## Proximity labelling (BioID) of a GTPBP8 S124A mutant in mitochondria of human HEK293 cells

GTPBP8 is a mitochondrial GTP-binding protein related to bacterial EngB, a factor in assembling the large ribosomal subunit. Here a version carrying the single substitution S124A was fused to the biotin ligase BirA* and expressed in HEK293 Flp-In T-REx cells given biotin. Biotinylated proteins were then pulled down with streptavidin from isolated mitochondria. The control is BirA* fused only to a mitochondrial targeting sequence.

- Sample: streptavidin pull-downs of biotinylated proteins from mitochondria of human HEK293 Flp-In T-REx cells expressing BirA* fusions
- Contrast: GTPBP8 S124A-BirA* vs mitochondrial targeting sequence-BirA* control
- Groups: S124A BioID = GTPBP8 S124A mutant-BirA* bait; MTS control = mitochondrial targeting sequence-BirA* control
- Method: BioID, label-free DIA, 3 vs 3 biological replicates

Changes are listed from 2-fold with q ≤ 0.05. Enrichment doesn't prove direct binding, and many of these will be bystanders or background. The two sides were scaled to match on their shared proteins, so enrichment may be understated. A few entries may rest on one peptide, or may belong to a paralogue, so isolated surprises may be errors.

Of 871 proteins compared, 105 were enriched.

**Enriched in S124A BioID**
- GTPBP8 — 200x, 3/3 agree
- USP30 — 24x, 3/3 agree
- ATG2B — 21x, 2/2 agree
- TOMM20 — 21x, 3/3 agree
- FKBP8 — 20x, 3/3 agree
- PRR11 — 19x, 3/3 agree
- MRPL9 — 18x, 3/3 agree
- TRAK1 — 18x, 3/3 agree
- PREPL — 13x, 3/3 agree
- SPIRE1 — 11x, 3/3 agree
- MTIF2 — 10x, 3/3 agree
- MTG1 — 8.9x, 3/3 agree
- MTARC2 — 7.6x, 3/3 agree
- IMMT — 7.6x, 3/3 agree
- MRPL28 — 7.6x, 3/3 agree
- MRS2 — 7.5x, 3/3 agree
- MTFR1 — 7.5x, 3/3 agree
- DDX28 — 6.9x, 3/3 agree
- EARS2 — 6.7x, 3/3 agree
- DNAJA3 — 6.7x, 3/3 agree
- AFG3L2 — 6.6x, 3/3 agree
- METTL15 — 6x, 3/3 agree
- GRPEL2 — 6x, 3/3 agree
- TOMM5 — 5.8x, 3/3 agree
- FUNDC2 — 5.7x, 3/3 agree
- MRPL37 — 5.5x, 3/3 agree
- CLPP — 5.5x, 3/3 agree
- NDUFS8 — 5.3x, 3/3 agree
- MRPS5 — 5.3x, 3/3 agree
- PDHX — 5.2x, 3/3 agree
- MRPL3 — 5.2x, 3/3 agree
- RARS2 — 5.1x, 3/3 agree
- YARS2 — 5x, 3/3 agree
- OAT — 5x, 3/3 agree
- MRPS30 — 4.8x, 3/3 agree
- MTRF1 — 4.8x, 3/3 agree
- CDK5RAP1 — 4.7x, 3/3 agree
- SRSF4/SRSF5/SRSF6 — 4.7x, 3/3 agree
- RPUSD3 — 4.7x, 3/3 agree
- EXD2 — 4.5x, 3/3 agree
- GFM2 — 4.5x, 3/3 agree
- ALDH18A1 — 4.4x, 3/3 agree
- PITRM1 — 4.4x, 3/3 agree
- TOMM40 — 4.3x, 3/3 agree
- PHB1 — 4.3x, 3/3 agree
- HARS2 — 4.1x, 3/3 agree
- VARS2 — 4.1x, 3/3 agree
- NDUFA10 — 4x, 3/3 agree
- PHB2 — 4x, 3/3 agree
- HSPA9 — 3.9x, 3/3 agree
- CLPX — 3.9x, 3/3 agree
- MRPL47 — 3.9x, 3/3 agree
- TRAP1 — 3.9x, 3/3 agree
- BCKDHA — 3.9x, 3/3 agree
- ME2 — 3.8x, 3/3 agree
- DHX30 — 3.8x, 3/3 agree
- ATP5F1C — 3.8x, 3/3 agree
- MRPL30 — 3.7x, 3/3 agree
- AKAP1 — 3.7x, 3/3 agree
- ALAS1 — 3.7x, 3/3 agree
- UQCRFS1 — 3.7x, 3/3 agree
- IDH3B — 3.6x, 3/3 agree
- SLC30A9 — 3.5x, 3/3 agree
- TOP3A — 3.5x, 3/3 agree
- UQCRC1 — 3.5x, 3/3 agree
- MTHFD1L — 3.5x, 3/3 agree
- MRPS26 — 3.5x, 3/3 agree
- MACROD1 — 3.3x, 3/3 agree
- MRRF — 3.3x, 3/3 agree
- TSFM — 3.3x, 3/3 agree
- NDUFS2 — 3.3x, 3/3 agree
- MAVS — 3.2x, 3/3 agree
- AIFM1 — 3.2x, 3/3 agree
- LYPLAL1 — 3.2x, 3/3 agree
- MRPS35 — 3.2x, 3/3 agree
- NDUFA9 — 3.1x, 3/3 agree
- PDHA1 — 3.1x, 3/3 agree
- LARS2 — 3.1x, 3/3 agree
- VWA8 — 3.1x, 3/3 agree
- IARS2 — 3x, 3/3 agree
- NOA1 — 3x, 3/3 agree
- NME4 — 3x, 3/3 agree
- TWNK — 2.9x, 3/3 agree
- GFM1 — 2.9x, 3/3 agree
- MIEF1 — 2.9x, 3/3 agree
- NDUFS1 — 2.9x, 3/3 agree
- TBRG4 — 2.9x, 3/3 agree
- LONP1 — 2.9x, 3/3 agree
- PDPR — 2.9x, 3/3 agree
- TIMM50 — 2.8x, 3/3 agree
- POLRMT — 2.8x, 3/3 agree
- ATAD3A — 2.7x, 3/3 agree
- MRPS6 — 2.7x, 3/3 agree
- DARS2 — 2.6x, 3/3 agree
- TDRKH — 2.5x, 3/3 agree
- ETFA — 2.5x, 3/3 agree
- MRPL24 — 2.5x, 3/3 agree
- PDK2 — 2.5x, 3/3 agree
- TRABD — 2.5x, 3/3 agree
- TARS2 — 2.4x, 3/3 agree
- GRPEL1 — 2.3x, 3/3 agree
- COX5B — 2.1x, 3/3 agree

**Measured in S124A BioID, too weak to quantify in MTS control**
- ABHD10 — 3/3 replicates
- MRPS18A — 3/3 replicates
- CBR4 — 3/3 replicates

Proteins enriched near the mutant include the mitoribosomal proteins bL9m, bL28m, mL37 and uS5m, the ribosome GTPase MTG1 and the helicase DDX28. Outer-membrane and surface proteins such as TOM20, USP30, FKBP8, TRAK1 and ATG2B also appear. Some of these may have been labelled during import of the fusion.